Title: FUT5 (4-galactosyl-N-acetylglucosaminide 3-alpha-L-fucosyltransferase FUT5), Homo sapiens

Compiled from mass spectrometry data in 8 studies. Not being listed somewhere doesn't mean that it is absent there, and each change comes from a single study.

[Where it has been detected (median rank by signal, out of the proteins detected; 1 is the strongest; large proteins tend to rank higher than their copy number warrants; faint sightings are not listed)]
* seminal plasma  no. 340 of 780 (1 study)
* semen  no. 680 of 1800 (1 study)
* uterine fluid  no. 1400 of 2400 (1 study)
* urine  no. 1500 of 2300 (1 study)
* mammary xenograft tumor (Homo sapiens with Mus musculus)  no. 3000 of 8300 (1 study)
* SW1463 cells  no. 4000 of 8600 (1 study)
* urothelial cells (Homo sapiens with BK polyomavirus)  no. 5000 of 7500 (1 study)

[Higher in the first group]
* 500 nM brequinar (7 days) vs DMSO, in human PaTu-8902 pancreatic cancer cells: 1.5× (n=3)

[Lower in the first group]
* influenza A virus infection (18 h) vs mock, in human A549 cells: 1.6× (n=3)